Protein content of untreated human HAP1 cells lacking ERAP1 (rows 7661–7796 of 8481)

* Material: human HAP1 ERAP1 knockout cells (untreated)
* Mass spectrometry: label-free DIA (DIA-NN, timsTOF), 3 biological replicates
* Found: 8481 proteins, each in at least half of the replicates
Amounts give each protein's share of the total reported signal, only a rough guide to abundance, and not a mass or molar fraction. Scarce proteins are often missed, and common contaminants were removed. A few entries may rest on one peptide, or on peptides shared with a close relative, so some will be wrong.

{"rank": 7661, "gene": "PYGO2", "description": "Pygopus homolog 2", "amount (ppm)": 9.6, "detected_in": "3/3"}
{"rank": 7662, "gene": "SLC26A11", "description": "Sodium-independent sulfate anion transporter", "amount (ppm)": 9.6, "detected_in": "3/3"}
{"rank": 7663, "gene": "TIMP1", "description": "Metalloproteinase inhibitor 1", "amount (ppm)": 9.6, "detected_in": "3/3"}
{"rank": 7664, "gene": "HSD11B2", "description": "11-beta-hydroxysteroid dehydrogenase type 2", "amount (ppm)": 9.6, "detected_in": "3/3"}
{"rank": 7665, "gene": "TRIM16", "description": "Tripartite motif-containing protein 16", "amount (ppm)": 9.6, "detected_in": "3/3"}
{"rank": 7666, "gene": "ITPKB", "description": "Inositol-trisphosphate 3-kinase B", "amount (ppm)": 9.5, "detected_in": "3/3"}
{"rank": 7667, "gene": "SPA17", "description": "Sperm surface protein Sp17", "amount (ppm)": 9.5, "detected_in": "3/3"}
{"rank": 7668, "gene": "MGAT5", "description": "Alpha-1,6-mannosylglycoprotein 6-beta-N-acetylglucosaminyltransferase A", "amount (ppm)": 9.5, "detected_in": "3/3"}
{"rank": 7669, "gene": "CCM2", "description": "Cerebral cavernous malformations 2 protein", "amount (ppm)": 9.5, "detected_in": "3/3"}
{"rank": 7670, "gene": "OLFM2", "description": "Noelin-2", "amount (ppm)": 9.5, "detected_in": "3/3"}
{"rank": 7671, "gene": "SLC38A7", "description": "Sodium-coupled neutral amino acid transporter 7", "amount (ppm)": 9.5, "detected_in": "2/3"}
{"rank": 7672, "gene": "TRAF4", "description": "TNF receptor-associated factor 4", "amount (ppm)": 9.5, "detected_in": "3/3"}
{"rank": 7673, "gene": "WWC1", "description": "Protein KIBRA", "amount (ppm)": 9.5, "detected_in": "3/3"}
{"rank": 7674, "gene": "ARL15", "description": "ADP-ribosylation factor-like protein 15", "amount (ppm)": 9.5, "detected_in": "3/3"}
{"rank": 7675, "gene": "RBMS2", "description": "RNA-binding motif, single-stranded-interacting protein 2", "amount (ppm)": 9.5, "detected_in": "3/3"}
{"rank": 7676, "gene": "CLEC2B", "description": "C-type lectin domain family 2 member B", "amount (ppm)": 9.5, "detected_in": "3/3"}
{"rank": 7677, "gene": "MBD6", "description": "Methyl-CpG-binding domain protein 6", "amount (ppm)": 9.5, "detected_in": "3/3"}
{"rank": 7678, "gene": "MINDY2", "description": "Ubiquitin carboxyl-terminal hydrolase MINDY-2", "amount (ppm)": 9.5, "detected_in": "3/3"}
{"rank": 7679, "gene": "UPF3A", "description": "Regulator of nonsense transcripts 3A", "amount (ppm)": 9.5, "detected_in": "3/3"}
{"rank": 7680, "gene": "DCLK2", "description": "Serine/threonine-protein kinase DCLK2", "amount (ppm)": 9.5, "detected_in": "3/3"}
{"rank": 7681, "gene": "INPP1", "description": "Inositol polyphosphate 1-phosphatase", "amount (ppm)": 9.5, "detected_in": "3/3"}
{"rank": 7682, "gene": "TOR2A", "description": "Torsin-2A", "amount (ppm)": 9.5, "detected_in": "3/3"}
{"rank": 7683, "gene": "NFATC2", "description": "Nuclear factor of activated T-cells, cytoplasmic 2", "amount (ppm)": 9.5, "detected_in": "3/3"}
{"rank": 7684, "gene": "TMEM9", "description": "Proton-transporting V-type ATPase complex assembly regulator TMEM9", "amount (ppm)": 9.4, "detected_in": "3/3"}
{"rank": 7685, "gene": "DAPK1", "description": "Death-associated protein kinase 1", "amount (ppm)": 9.4, "detected_in": "3/3"}
{"rank": 7686, "gene": "CLEC16A", "description": "Protein CLEC16A", "amount (ppm)": 9.4, "detected_in": "3/3"}
{"rank": 7687, "gene": "SEMA4D", "description": "Semaphorin-4D", "amount (ppm)": 9.4, "detected_in": "3/3"}
{"rank": 7688, "gene": "ZNF709", "description": "Zinc finger protein 709", "amount (ppm)": 9.4, "detected_in": "3/3"}
{"rank": 7689, "gene": "TENT4A", "description": "Terminal nucleotidyltransferase 4A", "amount (ppm)": 9.4, "detected_in": "2/3"}
{"rank": 7690, "gene": "C19orf53", "description": "Leydig cell tumor 10 kDa protein homolog", "amount (ppm)": 9.4, "detected_in": "2/3"}
{"rank": 7691, "gene": "ESCO1", "description": "N-acetyltransferase ESCO1", "amount (ppm)": 9.4, "detected_in": "3/3"}
{"rank": 7692, "gene": "BBS2", "description": "BBSome complex member BBS2", "amount (ppm)": 9.4, "detected_in": "3/3"}
{"rank": 7693, "gene": "DNAJC25", "description": "DnaJ homolog subfamily C member 25", "amount (ppm)": 9.4, "detected_in": "3/3"}
{"rank": 7694, "gene": "KDM4D", "description": "Lysine-specific demethylase 4D", "amount (ppm)": 9.3, "detected_in": "3/3"}
{"rank": 7695, "gene": "LMBRD1", "description": "Lysosomal cobalamin transport escort protein LMBD1", "amount (ppm)": 9.3, "detected_in": "3/3"}
{"rank": 7696, "gene": "UXS1", "description": "UDP-glucuronic acid decarboxylase 1", "amount (ppm)": 9.3, "detected_in": "3/3"}
{"rank": 7697, "gene": "SMIM19", "description": "Small integral membrane protein 19", "amount (ppm)": 9.3, "detected_in": "3/3"}
{"rank": 7698, "gene": "KIF17", "description": "Kinesin-like protein KIF17", "amount (ppm)": 9.3, "detected_in": "3/3"}
{"rank": 7699, "gene": "FAM200C", "description": "Protein FAM200C", "amount (ppm)": 9.3, "detected_in": "3/3"}
{"rank": 7700, "gene": "USP20", "description": "Ubiquitin carboxyl-terminal hydrolase 20", "amount (ppm)": 9.3, "detected_in": "2/3"}
{"rank": 7701, "gene": "SH3RF1", "description": "E3 ubiquitin-protein ligase SH3RF1", "amount (ppm)": 9.3, "detected_in": "3/3"}
{"rank": 7702, "gene": "ZCCHC7", "description": "Zinc finger CCHC domain-containing protein 7", "amount (ppm)": 9.3, "detected_in": "3/3"}
{"rank": 7703, "gene": "NBEA", "description": "Neurobeachin", "amount (ppm)": 9.3, "detected_in": "3/3"}
{"rank": 7704, "gene": "LINGO1", "description": "Leucine-rich repeat and immunoglobulin-like domain-containing nogo receptor-interacting protein 1", "amount (ppm)": 9.2, "detected_in": "3/3"}
{"rank": 7705, "gene": "THAP10", "description": "THAP domain-containing protein 10", "amount (ppm)": 9.2, "detected_in": "3/3"}
{"rank": 7706, "gene": "BRSK1", "description": "Serine/threonine-protein kinase BRSK1", "amount (ppm)": 9.2, "detected_in": "3/3"}
{"rank": 7707, "gene": "IAH1", "description": "Isoamyl acetate-hydrolyzing esterase 1 homolog", "amount (ppm)": 9.2, "detected_in": "3/3"}
{"rank": 7708, "gene": "AEN", "description": "Apoptosis-enhancing nuclease", "amount (ppm)": 9.2, "detected_in": "2/3"}
{"rank": 7709, "gene": "KLHDC10", "description": "Kelch domain-containing protein 10", "amount (ppm)": 9.2, "detected_in": "3/3"}
{"rank": 7710, "gene": "LIX1L", "description": "LIX1-like protein", "amount (ppm)": 9.2, "detected_in": "3/3"}
{"rank": 7711, "gene": "SENP7", "description": "Sentrin-specific protease 7", "amount (ppm)": 9.2, "detected_in": "3/3"}
{"rank": 7712, "gene": "ADCY3", "description": "Adenylate cyclase type 3", "amount (ppm)": 9.2, "detected_in": "2/3"}
{"rank": 7713, "gene": "RBKS", "description": "Ribokinase", "amount (ppm)": 9.2, "detected_in": "3/3"}
{"rank": 7714, "gene": "CIBAR1", "description": "CBY1-interacting BAR domain-containing protein 1", "amount (ppm)": 9.2, "detected_in": "3/3"}
{"rank": 7715, "gene": "METTL2A", "description": "tRNA N(3)-cytidine methyltransferase METTL2A", "amount (ppm)": 9.2, "detected_in": "3/3"}
{"rank": 7716, "gene": "ALKBH6", "description": "Probable RNA/DNA demethylase ALKBH6", "amount (ppm)": 9.1, "detected_in": "3/3"}
{"rank": 7717, "gene": "ACSL6", "description": "Long-chain-fatty-acid--CoA ligase 6", "amount (ppm)": 9.1, "detected_in": "3/3"}
{"rank": 7718, "gene": "RRAGD", "description": "Ras-related GTP-binding protein D", "amount (ppm)": 9.1, "detected_in": "2/3"}
{"rank": 7719, "gene": "NDRG1", "description": "Protein NDRG1", "amount (ppm)": 9.1, "detected_in": "3/3"}
{"rank": 7720, "gene": "SLC25A35", "description": "Solute carrier family 25 member 35", "amount (ppm)": 9.1, "detected_in": "3/3"}
{"rank": 7721, "gene": "NFE2L1", "description": "Endoplasmic reticulum membrane sensor NFE2L1", "amount (ppm)": 9.1, "detected_in": "3/3"}
{"rank": 7722, "gene": "TTYH2", "description": "Protein tweety homolog 2", "amount (ppm)": 9.1, "detected_in": "3/3"}
{"rank": 7723, "gene": "SLC27A6", "description": "Long-chain fatty acid transport protein 6", "amount (ppm)": 9.1, "detected_in": "3/3"}
{"rank": 7724, "gene": "BEND4", "description": "BEN domain-containing protein 4", "amount (ppm)": 9.1, "detected_in": "3/3"}
{"rank": 7725, "gene": "E2F5", "description": "Transcription factor E2F5", "amount (ppm)": 9.1, "detected_in": "3/3"}
{"rank": 7726, "gene": "TGM2", "description": "Protein-glutamine gamma-glutamyltransferase 2", "amount (ppm)": 9, "detected_in": "2/3"}
{"rank": 7727, "gene": "RAD51AP1", "description": "RAD51-associated protein 1", "amount (ppm)": 9, "detected_in": "3/3"}
{"rank": 7728, "gene": "WHAMM", "description": "WASP homolog-associated protein with actin, membranes and microtubules", "amount (ppm)": 9, "detected_in": "3/3"}
{"rank": 7729, "gene": "C4orf33", "description": "UPF0462 protein C4orf33", "amount (ppm)": 9, "detected_in": "3/3"}
{"rank": 7730, "gene": "BMPR2", "description": "Bone morphogenetic protein receptor type-2", "amount (ppm)": 9, "detected_in": "3/3"}
{"rank": 7731, "gene": "MAPKBP1", "description": "Mitogen-activated protein kinase-binding protein 1", "amount (ppm)": 9, "detected_in": "3/3"}
{"rank": 7732, "gene": "NEK3", "description": "Serine/threonine-protein kinase Nek3", "amount (ppm)": 9, "detected_in": "3/3"}
{"rank": 7733, "gene": "PCGF2", "description": "Polycomb group RING finger protein 2", "amount (ppm)": 9, "detected_in": "3/3"}
{"rank": 7734, "gene": "GALNT4", "description": "Polypeptide N-acetylgalactosaminyltransferase 4", "amount (ppm)": 9, "detected_in": "3/3"}
{"rank": 7735, "gene": "TMEM168", "description": "Transmembrane protein 168", "amount (ppm)": 9, "detected_in": "3/3"}
{"rank": 7736, "gene": "ENTPD5", "description": "Nucleoside diphosphate phosphatase ENTPD5", "amount (ppm)": 9, "detected_in": "3/3"}
{"rank": 7737, "gene": "MCC", "description": "Colorectal mutant cancer protein", "amount (ppm)": 9, "detected_in": "3/3"}
{"rank": 7738, "gene": "ZNF597", "description": "Zinc finger protein 597", "amount (ppm)": 9, "detected_in": "3/3"}
{"rank": 7739, "gene": "RIMKLA", "description": "N-acetylaspartylglutamate synthase A", "amount (ppm)": 9, "detected_in": "3/3"}
{"rank": 7740, "gene": "ZNF189", "description": "Zinc finger protein 189", "amount (ppm)": 9, "detected_in": "3/3"}
{"rank": 7741, "gene": "NR5A2", "description": "Nuclear receptor subfamily 5 group A member 2", "amount (ppm)": 9, "detected_in": "3/3"}
{"rank": 7742, "gene": "LRRC49", "description": "Leucine-rich repeat-containing protein 49", "amount (ppm)": 9, "detected_in": "3/3"}
{"rank": 7743, "gene": "GATA2", "description": "Endothelial transcription factor GATA-2", "amount (ppm)": 8.9, "detected_in": "3/3"}
{"rank": 7744, "gene": "UMAD1", "description": "UBAP1-MVB12-associated (UMA)-domain containing protein 1", "amount (ppm)": 8.9, "detected_in": "3/3"}
{"rank": 7745, "gene": "CCNYL1", "description": "Cyclin-Y-like protein 1", "amount (ppm)": 8.9, "detected_in": "3/3"}
{"rank": 7746, "gene": "SLCO4A1", "description": "Solute carrier organic anion transporter family member 4A1", "amount (ppm)": 8.9, "detected_in": "3/3"}
{"rank": 7747, "gene": "CASTOR1", "description": "Cytosolic arginine sensor for mTORC1 subunit 1", "amount (ppm)": 8.9, "detected_in": "3/3"}
{"rank": 7748, "gene": "ST3GAL2", "description": "CMP-N-acetylneuraminate-beta-galactosamide-alpha-2,3-sialyltransferase 2", "amount (ppm)": 8.9, "detected_in": "3/3"}
{"rank": 7749, "gene": "ZNF616", "description": "Zinc finger protein 616", "amount (ppm)": 8.9, "detected_in": "3/3"}
{"rank": 7750, "gene": "RXYLT1", "description": "Ribitol-5-phosphate xylosyltransferase 1", "amount (ppm)": 8.9, "detected_in": "3/3"}
{"rank": 7751, "gene": "CASKIN1", "description": "Caskin-1", "amount (ppm)": 8.9, "detected_in": "3/3"}
{"rank": 7752, "gene": "LTO1", "description": "Protein LTO1 homolog", "amount (ppm)": 8.9, "detected_in": "3/3"}
{"rank": 7753, "gene": "MAP3K6", "description": "Mitogen-activated protein kinase kinase kinase 6", "amount (ppm)": 8.8, "detected_in": "3/3"}
{"rank": 7754, "gene": "SLC35E2B", "description": "Solute carrier family 35 member E2B", "amount (ppm)": 8.8, "detected_in": "3/3"}
{"rank": 7755, "gene": "ANTKMT", "description": "Adenine nucleotide translocase lysine N-methyltransferase", "amount (ppm)": 8.8, "detected_in": "3/3"}
{"rank": 7756, "gene": "AKTIP", "description": "AKT-interacting protein", "amount (ppm)": 8.8, "detected_in": "3/3"}
{"rank": 7757, "gene": "ATF2", "description": "Cyclic AMP-dependent transcription factor ATF-2", "amount (ppm)": 8.8, "detected_in": "3/3"}
{"rank": 7758, "gene": "PLEKHG4B", "description": "Pleckstrin homology domain-containing family G member 4B", "amount (ppm)": 8.8, "detected_in": "3/3"}
{"rank": 7759, "gene": "ATG12", "description": "Ubiquitin-like protein ATG12", "amount (ppm)": 8.8, "detected_in": "2/3"}
{"rank": 7760, "gene": "ATP2A3", "description": "Sarcoplasmic/endoplasmic reticulum calcium ATPase 3", "amount (ppm)": 8.8, "detected_in": "3/3"}
{"rank": 7761, "gene": "ZCCHC2", "description": "Zinc finger CCHC domain-containing protein 2", "amount (ppm)": 8.8, "detected_in": "3/3"}
{"rank": 7762, "gene": "IFT70B", "description": "Intraflagellar transport protein 70B", "amount (ppm)": 8.8, "detected_in": "3/3"}
{"rank": 7763, "gene": "SHB", "description": "SH2 domain-containing adapter protein B", "amount (ppm)": 8.8, "detected_in": "3/3"}
{"rank": 7764, "gene": "STEAP2", "description": "Metalloreductase STEAP2", "amount (ppm)": 8.8, "detected_in": "3/3"}
{"rank": 7765, "gene": "TXNIP", "description": "Thioredoxin-interacting protein", "amount (ppm)": 8.8, "detected_in": "3/3"}
{"rank": 7766, "gene": "PRADC1", "description": "Protease-associated domain-containing protein 1", "amount (ppm)": 8.8, "detected_in": "3/3"}
{"rank": 7767, "gene": "EEF1AKMT1", "description": "EEF1A lysine methyltransferase 1", "amount (ppm)": 8.8, "detected_in": "2/3"}
{"rank": 7768, "gene": "SIDT2", "description": "SID1 transmembrane family member 2", "amount (ppm)": 8.7, "detected_in": "3/3"}
{"rank": 7769, "gene": "ETAA1", "description": "Ewing's tumor-associated antigen 1", "amount (ppm)": 8.7, "detected_in": "3/3"}
{"rank": 7770, "gene": "KIF13A", "description": "Kinesin-like protein KIF13A", "amount (ppm)": 8.7, "detected_in": "3/3"}
{"rank": 7771, "gene": "PLEKHA8", "description": "Pleckstrin homology domain-containing family A member 8", "amount (ppm)": 8.7, "detected_in": "3/3"}
{"rank": 7772, "gene": "CYRIA", "description": "CYFIP-related Rac1 interactor A", "amount (ppm)": 8.7, "detected_in": "3/3"}
{"rank": 7773, "gene": "GABRB3", "description": "Gamma-aminobutyric acid receptor subunit beta-3", "amount (ppm)": 8.7, "detected_in": "3/3"}
{"rank": 7774, "gene": "C2CD2L", "description": "Phospholipid transfer protein C2CD2L", "amount (ppm)": 8.7, "detected_in": "3/3"}
{"rank": 7775, "gene": "LCT", "description": "Lactase/phlorizin hydrolase", "amount (ppm)": 8.7, "detected_in": "2/3"}
{"rank": 7776, "gene": "XKR8", "description": "XK-related protein 8", "amount (ppm)": 8.7, "detected_in": "3/3"}
{"rank": 7777, "gene": "CEP72", "description": "Centrosomal protein of 72 kDa", "amount (ppm)": 8.7, "detected_in": "3/3"}
{"rank": 7778, "gene": "MAGEF1", "description": "Melanoma-associated antigen F1", "amount (ppm)": 8.7, "detected_in": "3/3"}
{"rank": 7779, "gene": "CD200", "description": "OX-2 membrane glycoprotein", "amount (ppm)": 8.7, "detected_in": "3/3"}
{"rank": 7780, "gene": "ENO3", "description": "Beta-enolase", "amount (ppm)": 8.7, "detected_in": "3/3"}
{"rank": 7781, "gene": "SUMF1", "description": "Formylglycine-generating enzyme", "amount (ppm)": 8.6, "detected_in": "3/3"}
{"rank": 7782, "gene": "HGSNAT", "description": "Heparan-alpha-glucosaminide N-acetyltransferase", "amount (ppm)": 8.6, "detected_in": "2/3"}
{"rank": 7783, "gene": "PRKX", "description": "cAMP-dependent protein kinase catalytic subunit PRKX", "amount (ppm)": 8.6, "detected_in": "2/3"}
{"rank": 7784, "gene": "FAN1", "description": "Fanconi-associated nuclease 1", "amount (ppm)": 8.6, "detected_in": "2/3"}
{"rank": 7785, "gene": "ST6GALNAC4", "description": "Alpha-N-acetyl-neuraminyl-2,3-beta-galactosyl-1,3-N-acetyl-galactosaminide alpha-2,6-sialyltransferase", "amount (ppm)": 8.6, "detected_in": "3/3"}
{"rank": 7786, "gene": "MFSD14A", "description": "Hippocampus abundant transcript 1 protein", "amount (ppm)": 8.6, "detected_in": "3/3"}
{"rank": 7787, "gene": "CYP4V2", "description": "Cytochrome P450 4V2", "amount (ppm)": 8.6, "detected_in": "3/3"}
{"rank": 7788, "gene": "NGEF", "description": "Ephexin-1", "amount (ppm)": 8.6, "detected_in": "3/3"}
{"rank": 7789, "gene": "ZKSCAN8", "description": "Zinc finger protein with KRAB and SCAN domains 8", "amount (ppm)": 8.6, "detected_in": "3/3"}
{"rank": 7790, "gene": "VEZF1", "description": "Vascular endothelial zinc finger 1", "amount (ppm)": 8.6, "detected_in": "3/3"}
{"rank": 7791, "gene": "SUPT3H", "description": "Transcription initiation protein SPT3 homolog", "amount (ppm)": 8.6, "detected_in": "3/3"}
{"rank": 7792, "gene": "SH2D5", "description": "SH2 domain-containing protein 5", "amount (ppm)": 8.6, "detected_in": "3/3"}
{"rank": 7793, "gene": "ITPR1", "description": "Inositol 1,4,5-trisphosphate-gated calcium channel ITPR1", "amount (ppm)": 8.5, "detected_in": "3/3"}
{"rank": 7794, "gene": "TEDC2", "description": "Tubulin epsilon and delta complex protein 2", "amount (ppm)": 8.5, "detected_in": "3/3"}
{"rank": 7795, "gene": "SNAPC2", "description": "snRNA-activating protein complex subunit 2", "amount (ppm)": 8.5, "detected_in": "3/3"}
{"rank": 7796, "gene": "MRPL33", "description": "Large ribosomal subunit protein bL33m", "amount (ppm)": 8.5, "detected_in": "3/3"}